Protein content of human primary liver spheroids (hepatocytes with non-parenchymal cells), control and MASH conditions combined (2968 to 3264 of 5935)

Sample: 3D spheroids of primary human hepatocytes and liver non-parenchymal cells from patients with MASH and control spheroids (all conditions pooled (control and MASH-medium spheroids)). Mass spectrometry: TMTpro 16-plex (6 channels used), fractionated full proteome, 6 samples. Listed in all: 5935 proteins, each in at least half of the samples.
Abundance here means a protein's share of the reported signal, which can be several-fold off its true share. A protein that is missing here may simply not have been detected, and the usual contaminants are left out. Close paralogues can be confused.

gene	name	share (ppm)
FASTKD5	FAST kinase domain-containing protein 5, mitochondrial	31
LIMD1	LIM domain-containing protein 1	31
SETD7	Histone-lysine N-methyltransferase SETD7	31
PROC	Vitamin K-dependent protein C	31
PDXP	Chronophin	31
D2HGDH	D-2-hydroxyglutarate dehydrogenase, mitochondrial	31
NUP58	Nucleoporin p58/p45	31
CC2D1B	Coiled-coil and C2 domain-containing protein 1B	31
MYG1	MYG1 exonuclease	31
HEBP2	Heme-binding protein 2	31
SURF1	Surfeit locus protein 1	31
WARS2	Tryptophan--tRNA ligase, mitochondrial	31
RAB24	Ras-related protein Rab-24	31
CYP2C18	Cytochrome P450 2C18	31
DHX30	ATP-dependent RNA helicase DHX30	31
PAPSS1	Bifunctional 3'-phosphoadenosine 5'-phosphosulfate synthase 1	31
CCN2	CCN family member 2	30
RDH10	Retinol dehydrogenase 10	30
UBE2K	Ubiquitin-conjugating enzyme E2 K	30
SH3GLB2	Endophilin-B2	30
WDR36	WD repeat-containing protein 36	30
ISCA1	Iron-sulfur cluster assembly 1 homolog, mitochondrial	30
SHC1	SHC-transforming protein 1	30
CLDN1	Claudin-1	30
MXRA7	Matrix-remodeling-associated protein 7	30
SYPL1	Synaptophysin-like protein 1	30
FTSJ3	pre-rRNA 2'-O-ribose RNA methyltransferase FTSJ3	30
GPX3	Glutathione peroxidase 3	30
NOC3L	Nucleolar complex protein 3 homolog	30
MRPS12	Small ribosomal subunit protein uS12m	30
CSNK1D/CSNK1E	Casein kinase I isoform delta	30
WASF2	Actin-binding protein WASF2	30
HARS2	Histidine--tRNA ligase, mitochondrial	30
HERC4	Probable E3 ubiquitin-protein ligase HERC4	30
NFIA	Nuclear factor 1 A-type	30
ZNF598	E3 ubiquitin-protein ligase ZNF598	30
REPS1	RalBP1-associated Eps domain-containing protein 1	30
CTR9	RNA polymerase-associated protein CTR9 homolog	30
RCC1	Regulator of chromosome condensation	30
F5	Coagulation factor V	30
PXN	Paxillin	30
EEFSEC	Selenocysteine-specific elongation factor	30
ITGA6	Integrin alpha-6	30
HTRA2	Serine protease HTRA2, mitochondrial	30
MTUS1	Microtubule-associated tumor suppressor 1	30
ATG7	Ubiquitin-like modifier-activating enzyme ATG7	30
RBM47	RNA-binding protein 47	30
DAP3	Small ribosomal subunit protein mS29	30
RRP12	RRP12-like protein	30
VPS53	Vacuolar protein sorting-associated protein 53 homolog	30
CSK	Tyrosine-protein kinase CSK	30
TBC1D5	TBC1 domain family member 5	30
LAMTOR3	Ragulator complex protein LAMTOR3	30
BID	BH3-interacting domain death agonist	30
TTPA	Alpha-tocopherol transfer protein	30
NAGS	N-acetylglutamate synthase, mitochondrial	30
CHERP	Calcium homeostasis endoplasmic reticulum protein	30
DCTN3	Dynactin subunit 3	30
VPS4A	Vacuolar protein sorting-associated protein 4A	30
RCC2	Protein RCC2	30
FAM114A2	Protein FAM114A2	30
OPA3	Optic atrophy 3 protein	30
TAPBP	Tapasin	29
GTPBP6	Putative GTP-binding protein 6	29
HDDC3	Guanosine-3',5'-bis(diphosphate) 3'-pyrophosphohydrolase MESH1	29
FAM136A	Protein FAM136A	29
MRPL28	Large ribosomal subunit protein bL28m	29
CD163	Scavenger receptor cysteine-rich type 1 protein M130	29
RIGI	Antiviral innate immune response receptor RIG-I	29
ZC3H7A	Zinc finger CCCH domain-containing protein 7A	29
KCMF1	E3 ubiquitin-protein ligase KCMF1	29
NT5E	5'-nucleotidase	29
GPS1	COP9 signalosome complex subunit 1	29
TRIM56	E3 ubiquitin-protein ligase TRIM56	29
METAP2	Methionine aminopeptidase 2	29
TIMMDC1	Complex I assembly factor TIMMDC1, mitochondrial	29
CTBS	Di-N-acetylchitobiase	29
SLC25A42	Mitochondrial coenzyme A transporter SLC25A42	29
RAB9A	Ras-related protein Rab-9A	29
MRC2	C-type mannose receptor 2	29
SMYD5	Protein-lysine N-trimethyltransferase SMYD5	29
NCBP1	Nuclear cap-binding protein subunit 1	29
SLC38A4	Sodium-coupled neutral amino acid transporter 4	29
EIF2D	Eukaryotic translation initiation factor 2D	29
TTC1	Tetratricopeptide repeat protein 1	29
CHID1	Chitinase domain-containing protein 1	29
RCC1L	RCC1-like G exchanging factor-like protein	29
GFER	FAD-linked sulfhydryl oxidase ALR	29
F10	Coagulation factor X	29
GATD1	Glutamine amidotransferase-like class 1 domain-containing protein 1	29
UBLCP1	Ubiquitin-like domain-containing CTD phosphatase 1	29
SEC23B	Protein transport protein Sec23B	29
MICU1	Calcium uptake protein 1, mitochondrial	29
RPF2	Ribosome production factor 2 homolog	29
SNX1	Sorting nexin-1	29
CTPS2	CTP synthase 2	29
FAM83H	Protein FAM83H	29
USP4	Ubiquitin carboxyl-terminal hydrolase 4	29
PCNA	Proliferating cell nuclear antigen	29
RNMT	mRNA cap guanine-N(7) methyltransferase	29
ARMT1	Damage-control phosphatase ARMT1	29
PFAS	Phosphoribosylformylglycinamidine synthase	29
ADSS2	Adenylosuccinate synthetase isozyme 2	28
FICD	Protein adenylyltransferase FICD	28
MRPL45	Large ribosomal subunit protein mL45	28
ADSS1	Adenylosuccinate synthetase isozyme 1	28
TIMM8A	Mitochondrial import inner membrane translocase subunit Tim8 A	28
CCDC80	Coiled-coil domain-containing protein 80	28
MST1/MST1L	Hepatocyte growth factor-like protein	28
SC5D	Lathosterol oxidase	28
WBP11	WW domain-binding protein 11	28
PTGIS	Prostacyclin synthase	28
FKBP7	Peptidyl-prolyl cis-trans isomerase FKBP7	28
RCN2	Reticulocalbin-2	28
CCDC25	Coiled-coil domain-containing protein 25	28
KIF3B	Kinesin-like protein KIF3B	28
HMGB3	High mobility group protein B3	28
AGFG2	Arf-GAP domain and FG repeat-containing protein 2	28
SUMO1	Small ubiquitin-related modifier 1	28
STAT2	Signal transducer and activator of transcription 2	28
WDR77	Methylosome protein WDR77	28
VPS18	Vacuolar protein sorting-associated protein 18 homolog	28
CBX1	Chromobox protein homolog 1	28
PLEKHA5	Pleckstrin homology domain-containing family A member 5	28
TOR1B	Torsin-1B	28
AHNAK2	Protein AHNAK2	28
PTK2	Focal adhesion kinase 1	28
BOK	Bcl-2-related ovarian killer protein	28
CD151	CD151 antigen	28
DSC2	Desmocollin-2	28
ORM2	Alpha-1-acid glycoprotein 2	28
MRPS16	Small ribosomal subunit protein bS16m	28
BNIP3	BCL2/adenovirus E1B 19 kDa protein-interacting protein 3	28
NAXE	NAD(P)H-hydrate epimerase	28
NFU1	NFU1 iron-sulfur cluster scaffold homolog, mitochondrial	28
NECAP2	Adaptin ear-binding coat-associated protein 2	28
PGLS	6-phosphogluconolactonase	28
NT5C2	Cytosolic purine 5'-nucleotidase	28
PTK7	Inactive tyrosine-protein kinase 7	27
SLC34A3	Sodium-dependent phosphate transport protein 2C	27
RAB4A	Ras-related protein Rab-4A	27
RRAGB	Ras-related GTP-binding protein B	27
MTIF3	Translation initiation factor IF-3, mitochondrial	27
SNAP29	Synaptosomal-associated protein 29	27
LLGL2	LLGL scribble cell polarity complex component 2	27
DOLPP1	Dolichyldiphosphatase 1	27
SIRT5	NAD-dependent protein deacylase sirtuin-5, mitochondrial	27
PRKCI	Protein kinase C iota type	27
ACAP2	Arf-GAP with coiled-coil, ANK repeat and PH domain-containing protein 2	27
SRSF4	Serine/arginine-rich splicing factor 4	27
NRAS	GTPase NRas	27
STAM2	Signal transducing adapter molecule 2	27
USP10	Ubiquitin carboxyl-terminal hydrolase 10	27
LYN	Tyrosine-protein kinase Lyn	27
FCSK	L-fucose kinase	27
SLC30A9	Proton-coupled zinc antiporter SLC30A9, mitochondrial	27
MRPL58	Large ribosomal subunit protein mL62	27
SYF2	Pre-mRNA-splicing factor SYF2	27
ATP5MF	ATP synthase F(0) complex subunit f, mitochondrial	27
ABCA1	Phospholipid-transporting ATPase ABCA1	27
NUP153	Nuclear pore complex protein Nup153	27
FOXK1	Forkhead box protein K1	27
TMEM177	Transmembrane protein 177	27
TMTC3	Protein O-mannosyl-transferase TMTC3	27
ATP6V1F	V-type proton ATPase subunit F	27
CD14	Monocyte differentiation antigen CD14	27
COMMD2	COMM domain-containing protein 2	27
BOP1	Ribosome biogenesis protein BOP1	27
CSTF2T	Cleavage stimulation factor subunit 2 tau variant	27
GID8	Glucose-induced degradation protein 8 homolog	27
ELP1	Elongator complex protein 1	27
MRPL27	Large ribosomal subunit protein bL27m	27
CUTA	Protein CutA	27
DNAJC19	Mitochondrial import inner membrane translocase subunit TIM14	27
LIN7A	Protein lin-7 homolog A	27
RNF40	E3 ubiquitin-protein ligase BRE1B	27
GALNT1	Polypeptide N-acetylgalactosaminyltransferase 1	27
CLPTM1L	Lipid scramblase CLPTM1L	26
ESPN	Espin	26
VPS13A	Intermembrane lipid transfer protein VPS13A	26
MBNL2	Muscleblind-like protein 2	26
MRI1	Methylthioribose-1-phosphate isomerase	26
MRPS27	Small ribosomal subunit protein mS27	26
STRN	Striatin	26
HSPB8	Heat shock protein beta-8	26
EIF2B1	Translation initiation factor eIF2B subunit alpha	26
B4GALT1	Beta-1,4-galactosyltransferase 1	26
SLC39A11	Zinc transporter ZIP11	26
EXOSC6	Exosome complex component MTR3	26
SLC1A4	Neutral amino acid transporter A	26
PHF5A	PHD finger-like domain-containing protein 5A	26
ATAD3B	ATPase family AAA domain-containing protein 3B	26
MT-CYB	Cytochrome b	26
PDLIM4	PDZ and LIM domain protein 4	26
RBM6	RNA-binding protein 6	26
ACSS1	Acetyl-coenzyme A synthetase 2-like, mitochondrial	26
KATNA1	Katanin p60 ATPase-containing subunit A1	26
EIF1/EIF1B	Eukaryotic translation initiation factor 1	26
RALB	Ras-related protein Ral-B	26
CAPN7	Calpain-7	26
PPIL3	Peptidyl-prolyl cis-trans isomerase-like 3	26
CHST13	Carbohydrate sulfotransferase 13	26
ZNF638	Zinc finger protein 638	26
KIF21A	Kinesin-like protein KIF21A	26
FAF1	FAS-associated factor 1	26
LDLRAP1	Low density lipoprotein receptor adapter protein 1	26
ZW10	Centromere/kinetochore protein zw10 homolog	26
RAB11FIP1	Rab11 family-interacting protein 1	26
LTN1	E3 ubiquitin-protein ligase listerin	26
RNF14	E3 ubiquitin-protein ligase RNF14	26
CMTR1	Cap-specific mRNA (nucleoside-2'-O-)-methyltransferase 1	26
DCTN5	Dynactin subunit 5	26
HNRNPH2	Heterogeneous nuclear ribonucleoprotein H2	26
HS2ST1	Heparan sulfate 2-O-sulfotransferase 1	26
CHUK	Inhibitor of nuclear factor kappa-B kinase subunit alpha	26
SDCBP	Syntenin-1	26
ASCC1	Activating signal cointegrator 1 complex subunit 1	26
HSPA13	Heat shock 70 kDa protein 13	26
RIC8A	Chaperone Ric-8A	26
CYBRD1	Plasma membrane ascorbate-dependent reductase CYBRD1	26
CCDC9	Coiled-coil domain-containing protein 9	26
COG2	Conserved oligomeric Golgi complex subunit 2	26
PYCARD	Apoptosis-associated speck-like protein containing a CARD	26
QKI	KH domain-containing RNA-binding protein QKI	26
CCDC127	Coiled-coil domain-containing protein 127	26
ARHGAP17	Rho GTPase-activating protein 17	26
NUDT2	Bis(5'-nucleosyl)-tetraphosphatase [asymmetrical]	25
DCPS	m7GpppX diphosphatase	25
DDX24	ATP-dependent RNA helicase DDX24	25
BAG5	BAG family molecular chaperone regulator 5	25
TMEM176B	Transmembrane protein 176B	25
LSP1	Lymphocyte-specific protein 1	25
GIT2	ARF GTPase-activating protein GIT2	25
SDCBP2	Syntenin-2	25
SLC43A3	Equilibrative nucleobase transporter 1	25
DNAJB4	DnaJ homolog subfamily B member 4	25
CASP3	Caspase-3	25
XPO7	Exportin-7	25
FUCA2	Plasma alpha-L-fucosidase	25
CACFD1	Calcium channel flower homolog	25
SUGCT	Succinyl-CoA:glutarate CoA-transferase	25
BCAT2	Branched-chain-amino-acid aminotransferase, mitochondrial	25
PPP6C	Serine/threonine-protein phosphatase 6 catalytic subunit	25
NRP1	Neuropilin-1	25
FUCA1	Tissue alpha-L-fucosidase	25
NECTIN2	Nectin-2	25
PAXX	Protein PAXX	25
SULT1A4/SULT1A3	Sulfotransferase 1A4	25
RHOT1	Mitochondrial Rho GTPase 1	25
MT-ATP6	ATP synthase F(0) complex subunit a	25
PPFIA1	Liprin-alpha-1	25
LGALS8	Galectin-8	25
MAPK14	Mitogen-activated protein kinase 14	25
PCTP	Phosphatidylcholine transfer protein	25
EPB41L5	Band 4.1-like protein 5	25
NOP2	28S rRNA (cytosine(4447)-C(5))-methyltransferase	25
IPO9	Importin-9	25
ATP2B1	Plasma membrane calcium-transporting ATPase 1	25
MFN1	Mitofusin-1	25
DNAAF1	Dynein axonemal assembly factor 1	25
UNC45A	Protein unc-45 homolog A	25
GDAP1	Ganglioside-induced differentiation-associated protein 1	25
UBE2V1	Ubiquitin-conjugating enzyme E2 variant 1	25
CSNK2A2	Casein kinase II subunit alpha'	25
VPS33B	Vacuolar protein sorting-associated protein 33B	25
PDS5B	Sister chromatid cohesion protein PDS5 homolog B	25
PGP	Glycerol-3-phosphate phosphatase	25
COL8A1	Collagen alpha-1(VIII) chain	24
UBE2D2	Ubiquitin-conjugating enzyme E2 D2	24
TRAPPC5	Trafficking protein particle complex subunit 5	24
RAF1	RAF proto-oncogene serine/threonine-protein kinase	24
MYL9	Myosin regulatory light polypeptide 9	24
RRAD	GTP-binding protein RAD	24
TRIP12	E3 ubiquitin-protein ligase TRIP12	24
MRPL16	Large ribosomal subunit protein uL16m	24
FOXRED1	FAD-dependent oxidoreductase domain-containing protein 1	24
RBP5	Retinol-binding protein 5	24
TMX4	Thioredoxin-related transmembrane protein 4	24
TFPI	Tissue factor pathway inhibitor	24
SERPINF1	Pigment epithelium-derived factor	24
STK25	Serine/threonine-protein kinase 25	24
ALG9	Alpha-1,2-mannosyltransferase ALG9	24
PDE12	2',5'-phosphodiesterase 12	24
AGTRAP	Type-1 angiotensin II receptor-associated protein	24
SSRP1	FACT complex subunit SSRP1	24
NDUFB9	NADH dehydrogenase [ubiquinone] 1 beta subcomplex subunit 9	24
IFIT5	Interferon-induced protein with tetratricopeptide repeats 5	24
MRPL13	Large ribosomal subunit protein uL13m	24
AKAP8L	A-kinase anchor protein 8-like	24
PTBP3	Polypyrimidine tract-binding protein 3	24
CBX5	Chromobox protein homolog 5	24
ACSM2A	Acyl-coenzyme A synthetase ACSM2A, mitochondrial	24
SH3D19	SH3 domain-containing protein 19	24
GPX8	Probable glutathione peroxidase 8	24
RIOK3	Serine/threonine-protein kinase RIO3	24
EWSR1	RNA-binding protein EWS	24
TFPI2	Tissue factor pathway inhibitor 2	24